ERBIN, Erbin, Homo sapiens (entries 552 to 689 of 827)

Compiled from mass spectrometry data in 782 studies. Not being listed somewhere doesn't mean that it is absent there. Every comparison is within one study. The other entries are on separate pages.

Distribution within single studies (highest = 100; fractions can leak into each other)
fractions of neural stem cells: nucleus 100, whole 48, cytosol 39
K562 cells 100, MOLM-16 cells 62, NOMO-1 cells 49
BT-549 cells 100, MDA-MB-231 cells 63, MCF10A cells 4
fractions of MDA-MB-231 cells: motile vesicles 100, small extracellular vesicles 82, blebbisomes 78, large extracellular vesicles 42

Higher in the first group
human A431 epidermoid carcinoma cells; gefitinib (48 h) vs untreated, both with control siRNA: 1.4-fold (n=3)
primary normal human bronchial epithelial cells (NHBE) grown in culture; SARS-CoV-2 infection vs mock, both vehicle-treated: 1.6-fold (n=6)
human BT-549 breast cancer cells vs human MCF-10A breast epithelial cells; BT-549 triple-negative breast cancer cells vs non-tumorigenic MCF-10A cells: 28-fold (n=9)
differentiated epithelial cells of human colon organoids grown in vitro vs stem cells of human colon organoids grown in vitro; differentiated cells vs stem cells: 1.8-fold (n=3)
extracellular matrix purified from cultured human dermal fibroblasts with inducible shRNA, treated with sorbitol; doxycycline-induced anti-PRSS35 shRNA vs anti-PRSS35 shRNA without doxycycline (DMSO): 1.7-fold (n=3)
embryoid bodies differentiated from human HS980 embryonic stem cells vs human HS980 embryonic stem cells; embryoid body differentiation vs undifferentiated stem cells: 1.3-fold (n=3)
human HCT116 colorectal cancer cells; BRG1 knockout after 8 months vs early time point: 1.5-fold (n=2)
human HCT116 colorectal cancer cells; CSC-enriched spheroids in serum-free 3D culture vs adherent parental cells in serum-containing medium: 4.8-fold (n=3)
mitochondria isolated from human HEK293 cells; GTPBP8 knockout vs wild type: 1.9-fold (n=3)
human HEK293T cells; chronic heat stress 39 °C for 4 days vs 37 °C, wild type: 1.7-fold (n=3)
extracellular vesicles from human HEK-293T cells; TSPAN2 overexpression vs CD63 overexpression: 2.4-fold (n=3)
human HEK293T cells; cPDS vs untreated: 1.6-fold (n=5)
human HFFF-TERT fibroblasts; MG132 (from 2 h after infection) vs no MG132, in vaccinia virus infection at 12 h: 1.4-fold (n=3)
human HT-1080 cells; NCGC-6782 (1 µM, 24 h) vs DMSO: 3-fold (n=4)
human hiPSC-derived Ngn2-induced neurons vs human hiPSCs; Ngn2-induced neurons (18 days) vs hiPSCs: 2.8-fold (n=2)
H9 human embryonic stem cells differentiating into induced neurons by NGN2 induction; day 1 vs day 0 of neuronal differentiation: 1.6-fold (n=2)
H9 human embryonic stem cells differentiating into induced neurons by NGN2 induction; day 2 vs day 0 of neuronal differentiation: 1.6-fold (n=2)
H9 human embryonic stem cells differentiating into induced neurons by NGN2 induction; day 4 vs day 0 of neuronal differentiation: 2.1-fold (n=2)
H9 human embryonic stem cells differentiating into induced neurons by NGN2 induction; day 6 vs day 0 of neuronal differentiation: 2-fold (n=2); this study has 3 more such comparisons
human iPSC-derived cardiomyocytes; day 60 vs day 5 of maturation, wild type: 4.9-fold (n=3)
human iPSC-derived cardiomyocytes; day 60 vs day 5 of maturation, cTnC D65A mutant: 4.1-fold (n=3)
human iPSC-derived endothelial cells vs human induced pluripotent stem cells; iPSC-derived endothelial cells (day 21) vs undifferentiated iPSCs: 3.4-fold (n=3)
human induced pluripotent stem cells differentiated into keratinocytes in culture; day 17 of differentiation vs day 0: 2.6-fold (n=5)
human Ff-I01 iPSCs differentiated into hepatocyte-like cells in 2D culture; day 7 of differentiation vs day 0 iPSCs: 1.4-fold (n=3)
human Ff-I01 iPSCs differentiated into hepatocyte-like cells in 2D culture; day 9 of differentiation vs day 0 iPSCs: 1.6-fold (n=3)
human Ff-I01 iPSCs differentiated into hepatocyte-like cells in 2D culture; day 11 of differentiation vs day 0 iPSCs: 2.1-fold (n=3)
human Ff-I01 iPSCs differentiated into hepatocyte-like cells in 2D culture; day 13 of differentiation vs day 0 iPSCs: 3.1-fold (n=3); this study has 2 more such comparisons
human jejunal enteroids derived from adult stem cells; apical-out suspension culture vs Matrigel culture, both in differentiation medium for 6 days: 1.7-fold (n=4)
liver tissue from patients with hepatocellular carcinoma; hepatocellular carcinoma tumor vs adjacent non-tumor tissue: 1.9-fold (n=124)
human LNCaP cells grown in charcoal-stripped serum medium; 10 nM R1881 vs ethanol vehicle: 2.1-fold (n=3)
human MDA-MB-231 breast cancer cells vs human MCF-10A breast epithelial cells; MDA-MB-231 triple-negative breast cancer cells vs non-tumorigenic MCF-10A cells: 18-fold (n=9)
human ReNcell neural stem cells differentiated into neurons; day 3 vs day 0 of neuronal induction, 2D culture: 1.8-fold (n=2)
human ReNcell neural stem cells differentiated into neurons; day 8 vs day 0 of neuronal induction, 2D culture: 1.8-fold (n=2)
human ReNcell neural stem cells differentiated into neurons; day 18 vs day 0 of neuronal induction, 2D culture: 1.4-fold (n=2)
human ReNcell neural stem cells differentiated into neurons; day 3 vs day 0 of neuronal induction, 3D culture: 1.4-fold (n=2)
human induced pluripotent stem cell-derived retinal pigment epithelium monolayers; 12 h after enzymatic dissociation vs undissociated monolayer: 1.5-fold (n=3)
human induced pluripotent stem cell-derived retinal pigment epithelium monolayers; 48 h after enzymatic dissociation vs undissociated monolayer: 1.3-fold (n=3)
post-mortem middle temporal lobe grey matter from human donors; early-onset Alzheimer's disease vs age-matched cognitively unimpaired younger controls: 1.7-fold (n=11)
post-mortem middle temporal lobe grey matter from human donors; late-onset Alzheimer's disease vs age-matched cognitively unimpaired older controls: 1.6-fold (n=31)
human U937 promonocytic cells; prostratin vs untreated: 1.3-fold (n=3)
human UM-Chor1 chordoma cells expressing Cas9; TBXT-inhibiting DARPin D4 vs control DARPin E3_5, both with non-targeting sgRNA: 2-fold (n=3)
human UM-Chor1 chordoma cells expressing Cas9; TBXT-inhibiting DARPin D4 vs control DARPin E3_5, both with IGFBP3 knockout: 1.9-fold (n=3)
human VCaP prostate cancer cells after 2 days in hormone-deprived medium; 1 nM R1881 for 28 h vs DMSO: 1.9-fold (n=3)

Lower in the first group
human 22Rv1 prostate cancer cells vs human RWPE-1 benign prostate epithelial cells; 22Rv1 prostate cancer cells vs benign RWPE-1 cells, both in MEM: 1.7-fold (n=3)
human A1847 ovarian cancer cells; dBET6-resistant vs parental: 1.9-fold (n=4)
human A1847 ovarian cancer cells; thalidomide-degrader-resistant vs parental: 1.5-fold (n=4)
human A549 cells; PR8 wild-type influenza A virus infection vs mock: 1.8-fold (n=6)
human A549 cells; PR8 virus with NS1 F103/M106 infection vs mock: 1.6-fold (n=6)
primary B cells isolated from human peripheral blood and cultured; EBV infection (4 days) vs uninfected: 1.7-fold (n=3)
primary B cells isolated from human peripheral blood and cultured; EBV infection (7 days) vs uninfected: 1.8-fold (n=3)
primary B cells isolated from human peripheral blood and cultured; EBV infection (14 days) vs uninfected: 1.8-fold (n=3)
primary B cells isolated from human peripheral blood and cultured; EBV infection (28 days) vs uninfected: 1.9-fold (n=3)
brain organoids derived from human induced pluripotent stem cells; prototypic OROV BeAn infection vs mock: 1.6-fold (n=3)
10-week cortical organoids differentiated from human induced pluripotent stem cells vs human induced pluripotent stem cells (UCLiOO017-A-1 line); cortical organoids (IDMA medium) vs undifferentiated iPSCs: 2.3-fold (n=3)
cultured human cells (FamC set); Torin plus CK2 inhibitor vs Torin alone: 1.5-fold (n=4)
cultured human cells (FamC set); Torin plus ATR inhibitor vs Torin alone: 1.8-fold (n=4)
cultured human cells (FamB set); Torin plus ATR inhibitor vs Torin alone: 1.7-fold (n=4)
adipocytes differentiated in culture from stromal vascular fraction cells of human subcutaneous adipose tissue; rosiglitazone vs solvent control: 1.8-fold (n=7)
human HEK cells with inducible His-tagged SPG7; doxycycline-induced SPG7 E409Q vs uninduced (DMSO): 1.7-fold (n=5)
extracellular vesicles from human HEK-293T cells; TSPAN3 overexpression vs CD63 overexpression: 2-fold (n=3)
human HEK293T cells; MLN4924 vs DMSO in cysteine-free medium: 1.5-fold (n=4)
human HFF-1 foreskin fibroblasts; HCMV infection (48 h) vs mock, in wild-type cells: 1.7-fold (n=4)
human HFF-1 foreskin fibroblasts; HCMV infection (72 h) vs mock, in wild-type cells: 1.9-fold (n=4)
human HFF-1 foreskin fibroblasts; HCMV infection (48 h) vs mock, in ZAP knockout cells: 1.7-fold (n=4)
human HFF-1 foreskin fibroblasts; HCMV infection (72 h) vs mock, in ZAP knockout cells: 2.2-fold (n=4)
human HMC3 microglial cells; Torin2 (24 h) vs DMSO: 1.5-fold (n=3)
human Huh7.5 hepatoma cells transduced with lentivirus; Zika virus infection vs mock, in empty-vector control cells: 2.2-fold (n=4)
human Huh7.5 hepatoma cells transduced with lentivirus; dengue virus 2 infection vs mock, in empty-vector control cells: 2.1-fold (n=5)
proliferative early-passage human IMR90 lung fibroblasts; DMAG-17 (3 days) vs untreated: 2.1-fold (n=3)
human iPSC-derived cells carrying doxycycline-inducible NGN2, cultured feeder-free; day 7 of neuronal induction vs undifferentiated iPSCs: 3.3-fold (n=3)
human iPSC-derived cells carrying doxycycline-inducible NGN2, cultured feeder-free; day 14 of neuronal induction vs undifferentiated iPSCs: 2.1-fold (n=3)
human induced pluripotent stem cells 201B7 vs human dermal fibroblasts HDF1388 in culture; iPSC 201B7 vs parental dermal fibroblasts: 6.7-fold (n=3)
small extracellular vesicles from the supernatant of human iPSC-derived astrocytes; JC polyomavirus infection (day 21) vs mock infection: 1.6-fold (n=4)
small extracellular vesicles from the supernatant of human iPSC-derived astrocytes; JC polyomavirus infection (day 28) vs mock infection: 1.7-fold (n=4)
human JeKo-1 mantle cell lymphoma cells with CRISPR activation; CTL019 CAR-T cells (3 days) vs no CAR-T cells, non-targeting control: 1.6-fold (n=3)
human JMSU1 bladder cancer cells; erdafitinib-resistant vs parental: 1.6-fold (n=3)
lysosomes isolated by Lyso-IP from human K562 CRISPRi cells (total lysosomal extract); ATP6V1E1 knockdown vs non-targeting control: 2.1-fold (n=3)
human K562 chronic myeloid leukemia cells and their imatinib-resistant derivative ImR; imatinib-resistant ImR vs parental K562, both drug-free: 1.4-fold (n=4)
human LNCaP prostate cancer cells vs human RWPE-1 benign prostate epithelial cells; LNCaP prostate cancer cells vs benign RWPE-1 cells, both in MEM: 2.9-fold (n=3)
membrane proteins from human lung adenocarcinoma cell lines; CL1-5 cell line vs CL1-0 cell line: 1.8-fold (n=3)
human MDA-MB-231 breast cancer cells; actinomycin D (18 h) vs untreated: 2.5-fold (n=5)
human MDA-MB-231 triple-negative breast cancer cells; TR-57 (150 nM, 48 h) vs DMSO vehicle: 1.6-fold (n=11)
human MOLM-14 acute myeloid leukemia cells; 100 nM crenolanib vs DMSO control: 1.5-fold (n=3)
primary human myotubes differentiated in culture from skeletal muscle myoblasts in serum-free medium; day 10 vs day 1 of differentiation, without IGF1: 1.7-fold (n=4)
primary human myotubes differentiated in culture from skeletal muscle myoblasts in serum-free medium; day 10 vs day 1 of differentiation, with IGF1: 1.8-fold (n=4)
human OMM2.5 uveal melanoma cells expressing Cas9 with a doxycycline-inducible CDS2 sgRNA; doxycycline-induced CDS2 knockout vs DMSO vehicle: 1.3-fold (n=3)
human PC3 prostate cancer cells vs human RWPE-1 benign prostate epithelial cells; PC3 prostate cancer cells vs benign RWPE-1 cells, both in MEM: 3.3-fold (n=3)
human RPE1 cells arrested in G1 with palbociclib; palbociclib 6 days vs 2 days: 1.4-fold (n=3)
human RWPE-1 benign prostate epithelial cells; KSFM vs MEM culture medium in RWPE-1 cells: 1.6-fold (n=3)
human SUM159 breast cancer cells; MZ1-resistant vs parental: 1.9-fold (n=4)
intact dorsal forebrain-enriched telencephalic organoids grown from human H9 embryonic stem cells; day 60 vs day 40: 1.4-fold (n=3)
intact dorsal forebrain-enriched telencephalic organoids grown from human H9 embryonic stem cells; day 90 vs day 60: 1.4-fold (n=3)
tissue-engineered human veins; reconditioning with whole blood vs decellularized: 1.4-fold (n=15)

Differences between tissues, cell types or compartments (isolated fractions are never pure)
Homo sapiens A549 cells; late vs early endosomes, infected without amphotericin B: 1.7-fold lower (n=3)
Homo sapiens CD4+ T cells; membrane/organelle fraction vs cytosol, resting cells: 4.2-fold higher (n=3)
Homo sapiens; fibroblasts vs embryonic stem cells: 2.7-fold higher (n=3)
Homo sapiens; fibroblasts vs iPSCs: 4.2-fold higher (n=3)
Homo sapiens; foreskin fibroblasts vs H9 embryonic stem cells: 2.7-fold higher (n=3)
Homo sapiens; foreskin fibroblasts vs HS980 embryonic stem cells: 2.8-fold higher (n=3)
Homo sapiens foreskin fibroblasts; nuclear vs cytoplasmic fraction, mock-infected: 2.4-fold higher (n=3)
Homo sapiens HBMEC/ciB cells; plasma membrane vs crude membrane in HBMEC/ciB cells: 2-fold higher (n=3)
Homo sapiens hCMEC/D3 cells; plasma membrane vs crude membrane in hCMEC/D3 cells: 1.8-fold higher (n=3)
Homo sapiens; immortalized HCMEC/D3 cells vs primary HBMVEC: 1.7-fold higher (n=3)
Homo sapiens HEK293 cells; plasma membrane vs whole cell lysate: 45-fold higher (n=3)
Homo sapiens; HepG2 cells vs PH5CH hepatocytes: 4.6-fold lower (n=3)
Homo sapiens; HT-29 cells vs iPSCs: 2.8-fold higher (n=3)
Homo sapiens; HUVECs vs iPSCs: 2.3-fold higher (n=3)
extracellular vesicles from conditioned medium of human Jurkat cells; 30,000 g pellet vs 10,000 g pellet: 1.8-fold higher (n=3)
extracellular vesicles from conditioned medium of human Jurkat cells; 100,000 g pellet vs 10,000 g pellet: 2.3-fold higher (n=3)
Homo sapiens; liver sinusoidal endothelial cells vs hepatocytes: 2.9-fold lower (n=3)
human neural stem cells; nucleus vs whole cell input: 2.1-fold higher (n=4)
human neural stem cells; nucleus vs cytosol: 2.5-fold higher (n=4)
Homo sapiens; RKO cells vs iPSCs: 3.5-fold higher (n=3)
Homo sapiens; skull vs vertebra: 1.8-fold lower (n=15)
human SW480 colorectal cancer cells; small extracellular vesicles vs cell lysate: quantified only in SW480 sEV (n=3)
human SW480 colorectal cancer cells; large extracellular vesicles vs cell lysate: quantified only in SW480 lEV (n=3)
human SW480 colorectal cancer cells; small membrane-bound remnants vs cell lysate: quantified only in SW480 sMB-R (n=3)
human SW620 colorectal cancer cells; small extracellular vesicles vs cell lysate: quantified only in SW620 sEV (n=3)
human SW620 colorectal cancer cells; large extracellular vesicles vs cell lysate: quantified only in SW620 lEV (n=3)
human SW620 colorectal cancer cells; small membrane-bound remnants vs cell lysate: quantified only in SW620 sMB-R (n=3)
Homo sapiens; fibroblast-like synoviocytes vs mesenchymal stromal cells: 1.5-fold lower (n=5)
Homo sapiens trophectoderm stem cells; extracellular vesicles vs whole cell lysate: 53-fold higher (n=6)

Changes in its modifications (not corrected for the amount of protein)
S1015 phosphorylation (Q96RT1): washed blood platelets from healthy adult volunteers; CRP-XL (10 µg/ml, 5 min) vs resting: 1.4-fold higher (n=5)
S1015 phosphorylation (Q96RT1): human RPE1 epithelial cells; DYRK1B-SFB overexpression (doxycycline, 36 h) vs DYRK1B control line: 1.3-fold higher (n=2)
S1060 phosphorylation (Q96RT1): human A549 cells; HBSS starvation (1 h) vs fed DMEM: 3.2-fold lower (n=6)
S1079 phosphorylation (Q96RT1): human 59M ovarian cancer cells; CT45 siRNA vs control siRNA, carboplatin: 2.9-fold higher (n=4)
S1082 phosphorylation (Q96RT1): human OVCAR5 ovarian cancer cells; cisplatin for 24 h vs untreated, V5 control cells: 1.9-fold higher (n=4)
S1085 phosphorylation (Q96RT1): human 59M ovarian cancer cells; CT45 siRNA vs control siRNA, carboplatin: quantified only in siCT45 carboplatin (n=4)
S1133 phosphorylation (Q96RT1): human 5637 bladder cancer cells; hypoxia and glucose deprivation vs normoxia and glucose-replete: 3.5-fold higher (n=3)
S1133 phosphorylation (Q96RT1): human BL-2 Burkitt lymphoma cells; 30 min anti-IgM stimulation vs unstimulated, both with DMSO solvent: 1.5-fold lower (n=2)
S1133 phosphorylation (Q96RT1): human cardiac myocytes (HCM) in culture; 10% serum (10 min) vs untreated: 1.9-fold higher (n=4)
S1133 phosphorylation (Q96RT1): human HCT116 cells; Salmonella infection (30 min) vs uninfected: 2.2-fold higher (n=3)
S1133 phosphorylation (Q96RT1): human HCT116 cells; Salmonella infection (2 h) vs uninfected: 1.7-fold higher (n=3)
S1133 phosphorylation (Q96RT1): human SH-SY5Y neuroblastoma cells, serum-starved for 4 h; 1Ins analog (10 nM, 15 min) vs unstimulated: quantified only in 1Ins analog (n=6)